# Drosophila S2 cell proteins captured by double-stranded versus single-stranded interferon-stimulatory DNA

Proteins from Drosophila melanogaster S2 cell lysates were pulled down with a bead-bound double-stranded DNA oligonucleotide known as interferon stimulatory DNA (ISD), or with its single-stranded form as control. In mammals, cytosolic double-stranded DNA such as ISD triggers type-I interferon responses, and the pull-down tests which fly proteins distinguish duplex from single-stranded DNA.

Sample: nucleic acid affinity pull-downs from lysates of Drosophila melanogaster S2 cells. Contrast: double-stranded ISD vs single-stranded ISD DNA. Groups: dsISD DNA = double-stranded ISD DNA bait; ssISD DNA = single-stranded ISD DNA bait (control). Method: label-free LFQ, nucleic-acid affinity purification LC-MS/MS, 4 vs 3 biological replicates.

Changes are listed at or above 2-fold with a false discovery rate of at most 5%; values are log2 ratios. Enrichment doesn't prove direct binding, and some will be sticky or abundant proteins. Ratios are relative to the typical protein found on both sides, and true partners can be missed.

Of 354 proteins compared, 87 were enriched.

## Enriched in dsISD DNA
• Top2 (DNA topoisomerase 2) [P15348] — +13.4, 4/4 agree
• indra (Zinc finger protein indra) [Q8IRH5] — +9.7, 4/4 agree
• lig3 (DNA ligase) [Q9VG84] — +8.8, 4/4 agree
• CG5253 (LD12377p) [Q9VCX7] — +7.5, 4/4 agree
• Rrp1 (Recombination repair protein 1) [P27864] — +7.5, 4/4 agree
• bocks (LEM domain-containing protein Bocksbeutel) [Q709R6] — +7.5, 4/4 agree
• WRNexo (3'-5' exonuclease) [Q9VE86] — +7.5, 4/4 agree
• Dmel\CG10543 (Uncharacterized protein, isoform F) [A0A0B4KFE1] — +7.2, 4/4 agree
• Dmel\CG10979 (LD10772p) [Q9VNI5] — +6.5, 4/4 agree
• bigmax (Bigmax) [Q9VB47] — +6.5, 4/4 agree
• lds (Transcription termination factor 2) [P34739] — +6.0, 4/4 agree
• i7 (Uncharacterized protein, isoform C) [Q9W4E8] — +5.8, 4/4 agree
• Adf1 (Transcription factor Adf-1) [P05552] — +5.3, 4/4 agree
• Ndf (Cytokine-like nuclear factor N-PAC) [Q8T079] — +5.1, 4/4 agree
• Fen1 (Flap endonuclease 1) [Q7K7A9] — +5.0, 4/4 agree
• Top1 (DNA topoisomerase 1) [P30189] — +4.7, 4/4 agree
• meso18E (LD26007p) [Q9V3Z3] — +3.9, 4/4 agree
• MBD-R2 (Protein MBD-R2) [Q9VGA4] — +3.6, 4/4 agree
• Klp3A (Kinesin-like protein) [Q9XZ29] — +3.5, 4/4 agree
• Gnf1 (Replication factor C subunit 1) [P35600] — +3.5, 4/4 agree
• CrebB (Cyclic AMP response element-binding protein B) [Q9VWW0] — +3.4, 4/4 agree
• l(1)G0020 (RNA cytidine acetyltransferase) [Q9W3C1] — +3.4, 4/4 agree
• baf (Barrier-to-autointegration factor) [Q9VLU0] — +3.4, 4/4 agree
• kay (Transcription factor kayak, isoforms A/B/F) [P21525] — +3.4, 4/4 agree
• cg (Combgap, isoform L) [A8DYD1] — +3.4, 4/4 agree
• Jra (Transcription factor Jra) [P18289] — +3.4, 4/4 agree
• RpI1 (DNA-directed RNA polymerase I subunit RPA1) [P91875] — +3.3, 4/4 agree
• RfC4 (Replication factor C subunit 2) [P53034] — +3.3, 4/4 agree
• RfC3 (Activator 1 subunit 5) [Q9VKW3] — +3.2, 4/4 agree
• Rfc37 (Replication factor C subunit 2) [Q9VX15] — +3.0, 4/4 agree
• Polr1B (DNA-directed RNA polymerase I subunit RPA2) [P20028] — +2.9, 4/4 agree
• CG6693 (J domain-containing protein CG6693) [Q9VGR7] — +2.9, 4/4 agree
• Polr2E (DNA-directed RNA polymerases I, II, and III subunit RPABC1) [Q7JZF5] — +2.7, 4/4 agree
• SREBP (LP12374p) [Q9VW37] — +2.7, 4/4 agree
• srp (Box A-binding factor) [P52172] — +2.7, 4/4 agree
• GluProRS (Bifunctional glutamate/proline--tRNA ligase) [P28668] — +2.6, 4/4 agree
• Mondo (LD38259p) [Q9VID4] — +2.6, 4/4 agree
• CG12258 (LD33178p) [Q9VF83] — +2.6, 4/4 agree
• His1 (Histone H1) [P02255] — +2.5, 4/4 agree
• Lon (Lon protease homolog, mitochondrial) [Q7KUT2] — +2.5, 4/4 agree
• Polr1G (GM15303p) [Q9V493] — +2.4, 4/4 agree
• msi (FI20028p1) [Q8IMS8] — +2.4, 4/4 agree
• Polr1E (LD14127p) [Q9VE94] — +2.4, 4/4 agree
• AspRS (Aspartate--tRNA ligase, cytoplasmic) [Q7K0E6] — +2.4, 4/4 agree
• MetRS (Methionine--tRNA ligase, cytoplasmic) [A1ZBE9] — +2.2, 4/4 agree
• hang (Zinc finger protein hangover) [Q9VXG1] — +2.1, 4/4 agree
• HmgZ (High mobility group protein Z) [Q06943] — +2.0, 4/4 agree
• alt (Aluminum tubes, isoform G) [Q960Y8] — +2.0, 4/4 agree
• su(Hw) (Zinc finger protein su(Hw)) [P08970] — +1.9, 4/4 agree
• Polr1C (DNA-directed RNA polymerases I and III subunit RPAC1) [Q9VMX3] — +1.9, 4/4 agree
• cora (Protein 4.1 homolog) [Q9V8R9] — +1.9, 4/4 agree
• Rat1 (5'-3' exoribonuclease 2 homolog) [Q9VM71] — +1.8, 4/4 agree
• TAF1B (TATA box-binding protein-associated factor RNA polymerase I subunit B) [Q9VH20] — +1.8, 4/4 agree
• Tdg (G/T mismatch-specific thymine DNA glycosylase) [Q9V4D8] — +1.7, 4/4 agree
• Dmel\CG11986 (Abasic site processing protein HMCES) [Q9VHI3] — +1.7, 4/4 agree
• AIMP3 (AaRS-interacting multifunctional protein 3) [Q8MKK1] — +1.7, 4/4 agree
• blanks (Blanks) [Q9VRL8] — +1.6, 4/4 agree
• Caf1-55 (Chromatin assembly factor 1 p55 subunit) [Q24572] — +1.6, 4/4 agree
• RfC38 (Replication factor C subunit 3) [Q9U9Q1] — +1.6, 4/4 agree
• Polr2A (DNA-directed RNA polymerase II subunit RPB1) [P04052] — +1.5, 4/4 agree
• RpL22 (Large ribosomal subunit protein eL22) [P50887] — +1.4, 4/4 agree
• Polr3A (DNA-directed RNA polymerase) [A8JUY3] — +1.4, 4/4 agree
• Xpc (DNA repair protein complementing XP-C cells homolog) [Q24595] — +1.2, 4/4 agree
• SH3PX1 (Sorting nexin) [Q9NCC3] — +1.2, 4/4 agree
• HHEX (Hematopoietically expressed homeobox) [Q9VDF0] — +1.1, 3/3 agree
• La (La protein homolog) [P40796] — +1.1, 4/4 agree

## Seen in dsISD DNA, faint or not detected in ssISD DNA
• TMPK (Thymidylate kinase) [A1ZB29] — 4/4 replicates
• Dmel\CG12112 (RE16061p1) [Q9W3E0] — 4/4 replicates
• Klp61F (Kinesin-like protein Klp61F) [P46863] — 4/4 replicates
• kis (Kismet, isoform C) [B7Z002] — 4/4 replicates
• Trl (Transcription activator GAGA) [Q08605] — 4/4 replicates
• Dmel\CG3548 (Regulatory protein zeste) [Q9W140] — 4/4 replicates
• Hcf (Host cell factor) [Q9V4C8] — 4/4 replicates
• mtDNA-helicase (Mitochondrial DNA helicase) [Q9VL76] — 4/4 replicates
• bdwf (Regulatory protein zeste) [Q9VEP0] — 4/4 replicates
• Mes2 (Mesoderm-expressed 2, isoform B) [Q9VNP3] — 4/4 replicates
• Polr3H (DNA-directed RNA polymerase III subunit RPC8) [Q9VTL6] — 4/4 replicates
• Chd1 (Chromodomain-helicase-DNA-binding protein 1) [Q7KU24] — 4/4 replicates
• Ibf1 (Insulator binding factor 1, isoform A) [Q9VHG5] — 4/4 replicates
• Dmel\CG15439 (LD43150p) [Q9VQZ8] — 4/4 replicates
• REPTOR-BP (REPTOR-binding partner) [Q9VL14] — 4/4 replicates
• ball (Nucleosomal histone kinase 1) [Q7KRY6] — 4/4 replicates
• AIMP1 (AaRS-interacting multifunctional protein 1) [A1Z7K8] — 4/4 replicates
• Dmel\CG12320 (Protein AAR2 homolog) [Q9VEA6] — 4/4 replicates
• Taf1 (Transcription initiation factor TFIID subunit 1) [P51123] — 4/4 replicates
• pcm (5'-3' exoribonuclease 1) [E1JJR3] — 4/4 replicates
• Dmel\CG8545 (LD11307p) [A1Z909] — 4/4 replicates

Enzymes that act on duplex DNA dominate, including topoisomerases Top1 and Top2, the DNA ligase lig3, Fen1, WRNexo and several replication factor C subunits. Sequence-specific DNA-binding transcription factors such as Jra and kay (the fly AP-1 pair), CrebB, GAGA factor (Trl) and zeste proteins are also enriched, as expected for a double-stranded DNA bait.